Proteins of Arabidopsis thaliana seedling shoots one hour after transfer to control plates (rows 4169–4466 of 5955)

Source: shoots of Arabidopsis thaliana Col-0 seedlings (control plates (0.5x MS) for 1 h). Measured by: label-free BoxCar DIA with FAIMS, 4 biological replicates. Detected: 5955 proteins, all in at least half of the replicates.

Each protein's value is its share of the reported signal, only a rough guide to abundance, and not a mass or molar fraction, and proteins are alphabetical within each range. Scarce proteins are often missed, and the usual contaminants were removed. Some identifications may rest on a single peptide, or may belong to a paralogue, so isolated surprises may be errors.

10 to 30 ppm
• Abscisic-aldehyde oxidase (AAO3)
• ABC transporter B family member 6 (ABCB6)
• ABC transporter C family member 4 (ABCC4)
• ABC transporter F family member 3 (ABCF3)
• ABC transporter G family member 12 (ABCG12)
• ADP-ribosylation factor GTPase-activating protein AGD7 (AGD7)
• 187-kDa microtubule-associated protein AIR9 (AIR9)
• PHD finger protein ALFIN-LIKE 7 (AL7/AL6)
• Alpha-1,2-mannosyltransferase ALG9 (ALG9)
• Putative L-ascorbate peroxidase 6 (APX6)
• Putative BPI/LBP family protein At1g04970 (At1g04970)
• ARM repeat superfamily protein (At1g12930)
• Inosine-5'-monophosphate dehydrogenase 2 (At1g16350)
• vacuolar ATP synthase catalytic subunit-related / V-ATPase-related / vacuolar proton pump-like protein (AT1G16820)
• Regulator of chromosome condensation (RCC1) family protein (At1g19880)
• Metal-dependent phosphohydrolase (At1g26160)
• DNA repair metallo-beta-lactamase family protein (At1g27410)
• Tyrosine--tRNA ligase 2, cytoplasmic (At1g28350)
• GDSL esterase/lipase At1g28580 (At1g28580)
• Uncharacterized protein (AT1G30880)
• pre-rRNA-processing TSR1-like protein (At1g42440)
• Putative F-box protein At1g47390 (At1g47390)
• (thale cress) hypothetical protein (AT1G47820)
• Protein kinase superfamily protein (AT1G48210)
• Probable receptor-like protein kinase At1g49730 (At1g49730)
• muscle M-line assembly protein (AT1G53800)
• Glutamine-dependent NAD(+) synthetase (At1g55090)
• Peptidase C15%2C pyroglutamyl peptidase I-like protein (AT1G56700)
• ZCW7 (At1g59600)
• Probable aldo-keto reductase 3 (At1g60690)
• Large ribosomal subunit protein mL101 (rPPR4) (At1g60770)
• Glutaredoxin family protein (At1g64500)
• Zinc-binding dehydrogenase family protein (AT1G65560)
• Glucan endo-1,3-beta-glucosidase 2 (At1g66250)
• OBP32pep%2C putative (DUF220) (AT1G70480.1)
• P-loop containing nucleoside triphosphate hydrolases superfamily protein (AT1G73170)
• Thioredoxin superfamily protein (AT1G76020)
• MIF4G domain-containing protein / MA3 domain-containing protein (At1g80930)
• coiled-coil 90B-like protein (DUF1640) (At2g16460)
• SET domain-containing protein (AT2G18850)
• Thioredoxin domain-containing protein 9 homolog (At2g18990)
• Protein phosphatase 2C and cyclic nucleotide-binding/kinase domain-containing protein (At2g20050/At2g20040)
• Probable sarcosine oxidase (At2g24580)
• Uricase (At2g26230)
• cytochrome b6f complex subunit (petM) (AT2G26500)
• Thioesterase/thiol ester dehydrase-isomerase superfamily protein (At2g30720)
• Uncharacterized protein At2g34160 (At2g34160)
• Uncharacterized protein (AT2G34310)
• Integral membrane Yip1 family protein (At2g36300)
• Protein kinase superfamily protein (AT2G39190)
• Probable methyltransferase PMT11 (At2g39750)
• Protein kinase superfamily protein (At2g40980)
• transcription factor (At2g42725)
• Uclacyanin-2 (At2g44790)
• Histone deacetylase complex subunit SAP18 (At2g45640)
• Eukaryotic aspartyl protease family protein (AT3G02740)
• Low-density receptor-like protein (AT3G02900)
• P-loop containing nucleoside triphosphate hydrolases superfamily protein (At3g03060)
• Tetratricopeptide repeat (TPR)-like superfamily protein (At3g05625)
• eukaryotic translation initiation factor 3G1 (AT3G11400)
• Expp1 protein (At3g11800)
• nuclear factor Y%2C subunit C11 (AT3G12480.1)
• transmembrane protein (At3g15110)
• Transducin/WD40 repeat-like superfamily protein (At3g15610)
• Pollen Ole e 1 allergen and extensin family protein (AT3G16660)
• Tetratricopeptide repeat (TPR)-like superfamily protein (At3g16760)
• NADH dehydrogenase [ubiquinone] 1 beta subcomplex subunit 10-B (At3g18410)
• Nucleic acid-binding%2C OB-fold-like protein (At3g18580)
• RNA methyltransferase family protein (At3g21300)
• cell wall-plasma membrane linker protein (AT3G22120)
• ADP-ribosylation factor C1 (AT3G22950.1)
• RNA recognition motif (RRM)-containing protein (AT3G23900)
• Ribosomal protein S21 family protein (AT3G27160.1)
• 3-dehydroquinate synthase (AT3G28760)
• Thiol protease aleurain-like (At3g45310)
• ATP synthase (AT3G46430.1)
• SEC14 cytosolic factor family protein / phosphoglyceride transfer family protein (AT3G46450)
• transcription regulator/ zinc ion binding protein (At3g47610)
• TatD related DNase (AT3G52390)
• alpha/beta-Hydrolases superfamily protein (At3g52570)
• Late embryogenesis abundant protein At3g53040 (At3g53040)
• Pectin lyase-like superfamily protein (AT3G55140)
• transmembrane protein%2C putative (Protein of unknown function%2C DUF538) (At4g02360)
• catalytics (AT4G03200)
• Octicosapeptide/Phox/Bem1p family protein (At4g05150)
• Putative transcription elongation factor SPT5 homolog 1 (At4g08350)
• NAD(P)-binding Rossmann-fold superfamily protein (At4g09750)
• Putative disease resistance protein At4g10780 (At4g10780)
• Transducin/WD40 repeat-like superfamily protein (AT4G11270)
• pectin methylesterase inhibitor 1 (At4g12390)
• Probable enoyl-CoA hydratase 2, mitochondrial (At4g16800)
• Late embryogenesis abundant protein (LEA) family protein (At4g21020)
• cytochrome-c oxidase/ electron carrier (AT4G21105)
• DUF538 family protein (Protein of unknown function%2C DUF538) (At4g24130)
• alpha/beta-Hydrolases superfamily protein (AT4G25770)
• inositol-1%2C4%2C5-trisphosphate 5-phosphatase (At4g27020)
• signal recognition particle receptor alpha subunit family protein (AT4G30600)
• Probable diphthine methyl ester synthase (At4g31790)
• Mitochondrial glycoprotein family protein (At4g32605)
• Tetratricopeptide repeat (TPR)-like superfamily protein (AT4G37210)
• Acetamidase/Formamidase family protein (AT4G37550)
• glycerol kinase (AT4G38225)
• Phosphoglycerate mutase family protein (At4g38370)
• spatacsin carboxy-terminus protein (AT4G39420)
• TLD-domain containing nucleolar protein (AT5G06260.1)
• Amidase family protein (AT5G07360)
• Mitochondrial transcription termination factor family protein (At5g07900)
• Isoaspartyl peptidase/L-asparaginase 1 (At5g08100)
• sorbin/SH3 domain protein (AT5G09960)
• Peptidyl-tRNA hydrolase II (PTH2) family protein (AT5G10700.1)
• SCP1-like small phosphatase 5 (AT5G11860.1)
• Adenine nucleotide alpha hydrolases-like superfamily protein (At5g14680)
• Protein phosphatase 1 regulatory inhibitor subunit PPP1R7 homolog (At5g19680)
• tRNA (cytidine(34)-2'-O)-methyltransferase (At5g26880)
• Branched-chain-amino-acid aminotransferase-like protein 2 (At5g27410)
• transmembrane protein (At5g38980)
• Tryptophan RNA-binding attenuator protein-like protein (AT5G47420.1)
• tRNA (guanine(9)-N1)-methyltransferase-like protein (AT5G47680.1)
• Probable pectate lyase 20 (At5g48900)
• Transport inhibitor response 1-like protein (At5g49980)
• Probable bifunctional methylthioribulose-1-phosphate dehydratase/enolase-phosphatase E1 (At5g53850)
• muniscin carboxy-terminal mu-like domain protein (At5g57460)
• C2H2-like zinc finger protein (At5g63280)
• DNA polymerase V family (AT5G64420.1)
• SKU5 similar 17 (AT5G66920.1)
• Chaperone protein dnaJ 16 (ATJ16)
• Chaperone protein dnaJ 2 (ATJ2)
• Probable pterin-4-alpha-carbinolamine dehydratase, chloroplastic (ATP1)
• NADPH--cytochrome P450 reductase 2 (ATR2)
• BAG family molecular chaperone regulator 4 (BAG4)
• E3 ubiquitin ligase BIG BROTHER-related (BBR)
• Beta-galactosidase 5 (BGAL5)
• Biogenesis of lysosome-related organelles complex 1 subunit 2 (BLOS2)
• Serine/threonine-protein kinase BSK2 (BSK2)
• Serine/threonine-protein kinase BSK8 (BSK8)
• Probable beta-D-xylosidase 2 (BXL2)
• Callose synthase 2 (CALS2)
• Calmodulin-binding transcription activator 5 (CAMTA5)
• Vacuolar cation/proton exchanger 1 (CAX1)
• Serine/threonine-protein kinase 54 (CBC1/CBC2)
• Calcineurin B-like protein 9 (CBL9)
• KDEL-tailed cysteine endopeptidase CEP3 (CEP3)
• Very-long-chain aldehyde decarbonylase CER3 (CER3)
• ISWI chromatin-remodeling complex ATPase CHR11 (CHR11)
• Alkaline/neutral invertase CINV1 (CINV1)
• Conserved oligomeric Golgi complex subunit 7 (COG7)
• Protein COLD-REGULATED 15A, chloroplastic (COR15A)
• Calcium-dependent protein kinase 20 (CPK20)
• Calcium-dependent protein kinase 32 (CPK32)
• Probable L-cysteine desulfhydrase, chloroplastic (CpNIFS3)
• Superoxide dismutase [Cu-Zn] 1 (CSD1)
• Cellulose synthase-like protein E1 (CSLE1)
• Amine oxidase [copper-containing] gamma 2 (CuAOgamma2)
• Amine oxidase [copper-containing] zeta, peroxisomal (CuAOzeta)
• 3-ketoacyl-CoA synthase 6 (CUT1)
• Thioredoxin-like protein CXXS1 (CXXS1)
• Cytochrome P450 71B11 (CYP71B11)
• Protease Do-like 9 (DEGP9)
• Trihelix transcription factor DF1 (DF1)
• Dynamin-related protein 3B (DRP3B)
• 1-deoxy-D-xylulose-5-phosphate synthase, chloroplastic (DXS)
• Enoyl-CoA delta isomerase 3 (ECI3)
• Elongation factor Ts, mitochondrial (EFTS)
• Eukaryotic translation initiation factor 4B2 (EIF4B2)
• Eukaryotic translation initiation factor 4E-1 (EIF4E1)
• Probable ethanolamine kinase (EMB1187)
• Endochitinase EP3 (EP3)
• Eukaryotic peptide chain release factor subunit 1-1 (ERF1-1)
• Protein FATTY ACID EXPORT 2, chloroplastic (FAX2)
• Protein FATTY ACID EXPORT 7 (FAX7)
• Fructokinase-like 2, chloroplastic (FLN2)
• Dihydroneopterin aldolase 1 (FOLB1)
• Protein farnesyltransferase/geranylgeranyltransferase type-1 subunit alpha (FTA)
• FT-interacting protein 3 (FTIP3)
• ATP-dependent zinc metalloprotease FTSH 11, chloroplastic/mitochondrial (FTSH11)
• LRR receptor-like serine/threonine-protein kinase GHR1 (GHR1)
• Guanylate kinase 3, chloroplastic (GK3)
• ARF guanine-nucleotide exchange factor GNL1 (GNL1)
• Glutaredoxin-C1 (GRXC1)
• Glutathione S-transferase U8 (GSTU8)
• Trihelix transcription factor GTL1 (GTL1)
• Histone deacetylase 14, chloroplastic (HDA14)
• Probable cadmium/zinc-transporting ATPase HMA1, chloroplastic (HMA1)
• HVA22-like protein f (HVA22F)
• Isocitrate dehydrogenase [NAD] regulatory subunit 2, mitochondrial (IDH2)
• Translation initiation factor IF3-4, chloroplastic (IF3-4)
• Protein IQ-DOMAIN 14 (IQD14)
• Kinesin-like protein KIN-13A (KIN13A)
• Kinesin-like protein KIN-13B (KIN13B)
• SNF1-related protein kinase regulatory subunit beta-1 (KINB1)
• Protein KTI12 homolog (KTI12)
• Kunitz trypsin inhibitor 4 (KTI4)
• Lipoyl synthase, mitochondrial (LIP1)
• Lon protease homolog 2, peroxisomal (LON2)
• DNA replication licensing factor MCM4 (MCM4)
• Multiple C2 domain and transmembrane region protein 13 (MCTP13)
• NADH dehydrogenase [ubiquinone] 1 alpha subcomplex subunit 13-A (MEE4)
• Maltose excess protein 1, chloroplastic (MEX1)
• GrpE protein homolog 1, mitochondrial (Mge1)
• Cell division topological specificity factor homolog, chloroplastic (MINE1)
• Mitochondrial Rho GTPase 2 (MIRO2)
• Transportin MOS14 (MOS14)
• Mitogen-activated protein kinase 8 (MPK8)
• Pentatricopeptide repeat-containing protein MRL1, chloroplastic (MRL1)
• Histone-binding protein MSI1 (MSI1)
• Mechanosensitive ion channel protein 9 (MSL9)
• Protein MANNAN SYNTHESIS-RELATED 1 (MSR1)
• Monosaccharide-sensing protein 1 (MSSP1)
• Protein MODIFIED TRANSPORT TO THE VACUOLE 1 (MTV1)
• Mitochondrial outer membrane import complex protein METAXIN (MTX1)
• NO-associated protein 1, chloroplastic/mitochondrial (NOA1)
• Protein NRT1/ PTR FAMILY 1.2 (NPF1.2)
• Protein NRT1/ PTR FAMILY 8.3 (NPF8.3)
• Nudix hydrolase 26, chloroplastic (NUDT26)
• O-fucosyltransferase 30 (OFUT30)
• Light-harvesting complex-like protein OHP1, chloroplastic (OHP1)
• 12-oxophytodienoate reductase 2 (OPR2)
• 12-oxophytodienoate reductase 3 (OPR3)
• Oxysterol-binding protein-related protein 1C (ORP1C)
• Probable prolyl 4-hydroxylase 4 (P4H4)
• Probable prolyl 4-hydroxylase 8 (P4H8)
• Proteasome subunit beta type-5-B (PBE2)
• Phenylcoumaran benzylic ether reductase 1 (PCBER1)
• Protein PLANT CADMIUM RESISTANCE 2 (PCR2)
• Protein PLANT CADMIUM RESISTANCE 8 (PCR8)
• Phospholipid:diacylglycerol acyltransferase 1 (PDAT1)
• Protein PIGMENT DEFECTIVE 338, chloroplastic (PDE338)
• Plasmodesmata-located protein 3 (PDLP3)
• Probable manganese-transporting ATPase PDR2 (PDR2)
• Pyridoxal 5'-phosphate synthase-like subunit PDX1.2 (PDX12)
• Probable 6-phosphogluconolactonase 5 (PGL5)
• Plastoglobule-localized metallopeptidase 48, chloroplastic (PGM48)
• Pleckstrin homology domain-containing protein 1 (PH1)
• Protein PHOX4 (PHOX4)
• Phytochrome D (PHYD)
• Phosphomevalonate kinase, peroxisomal (PMK)
• DNA polymerase delta catalytic subunit (POLD1)
• DNA polymerase I B, chloroplastic/mitochondrial (POLIB)
• Serine/threonine-protein phosphatase PP2A-3 catalytic subunit (PP2A3)
• PRA1 family protein B1 (PRA1B1)
• Plant UBX domain-containing protein 7 (PUX7)
• Riboflavin biosynthesis protein PYRD, chloroplastic (PYRD)
• DNA repair RAD52-like protein 1, mitochondrial (RAD52-1)
• Protein RAE1 (RAE1)
• Small ribosomal subunit protein mS86 (RBG6)
• Polyadenylate-binding protein RBP45A (RBP45A)
• Replication factor C subunit 1 (RFC1)
• Geranylgeranyl transferase type-2 subunit alpha 1 (RGTA1)
• DEAD-box ATP-dependent RNA helicase 21 (RH21)
• DEAD-box ATP-dependent RNA helicase 50 (RH50)
• Replication protein A 32 kDa subunit A (RPA2A)
• Large ribosomal subunit protein eL13x (RPL13D)
• Large ribosomal subunit protein uL24y (RPL26B)
• Large ribosomal subunit protein uL15y (RPL27AB/RPL27AC)
• Large ribosomal subunit protein uL2x (RPL8C)
• Small ribosomal subunit protein uS11x (RPS14C)
• Small ribosomal subunit protein eS30z/eS30y/eS30x (RPS30A)
• Exosome complex component RRP41-like (RRP41L)
• SAC3 family protein A (SAC3A)
• Subtilisin-like protease SBT1.2 (SBT1.2)
• Secretory carrier-associated membrane protein 4 (SCAMP4)
• DENN domain and WD repeat-containing protein SCD1 (SCD1)
• Serine carboxypeptidase-like 10 (SCPL10)
• Serine carboxypeptidase 24 (SCPL24)
• Serine decarboxylase (SDC)
• SH3 domain-containing protein 1 (SH3P1)
• Shikimate kinase 2, chloroplastic (SK2)
• Syntaxin-32 (SYP32)
• Thylakoid ADP,ATP carrier protein, chloroplastic (TAAC)
• Tetraspanin-8 (TET8)
• Tubulin-folding cofactor D (TFCD)
• Transcription elongation factor TFIIS (TFIIS)
• Protein TIC 22-like, chloroplastic (TIC22L)
• Mitochondrial import inner membrane translocase subunit TIM9 (TIM9)
• Transmembrane 9 superfamily member 11 (TMN11)
• Topless-related protein 3 (TPR3)
• tRNA (carboxymethyluridine(34)-5-O)-methyltransferase (TRM9)
• Trafficking protein particle complex II-specific subunit 120 homolog (TRS120)
• Uric acid degradation bifunctional protein TTL (TTL)
• Tubulin beta-4 chain (TUBB4)
• Ubiquitin carboxyl-terminal hydrolase 14 (UBP14)
• Cytochrome b-c1 complex subunit 10, mitochondrial (UCRY)
• UDP-glycosyltransferase 73B5 (UGT73B5)
• UDP-glycosyltransferase 76C2 (UGT76C2)
• UDP-glycosyltransferase 79B2 (UGT79B2)
• Regulator of nonsense transcripts 1 homolog (UPF1)
• Vesicle-associated membrane protein 713 (VAMP713)
• V-type proton ATPase subunit a1 (VHA-a1)
• Myosin-1 (VIII-1)
• Protein CTR9 homolog (VIP6)
• Vacuolar sorting protein 39 (VPS39)
• Vacuolar protein sorting-associated protein 51 homolog (VPS51)
• Vacuolar protein sorting-associated protein 9A (VPS9A)
• LIM domain-containing protein WLIM2b (WLIM2B)
• LIM domain-containing protein WLIM2a (WLIN2A)
• Myosin-17 (XI-K)
• Probable xyloglucan endotransglucosylase/hydrolase protein 6 (XTH6)
• Thioredoxin-like protein YLS8 (YLS8)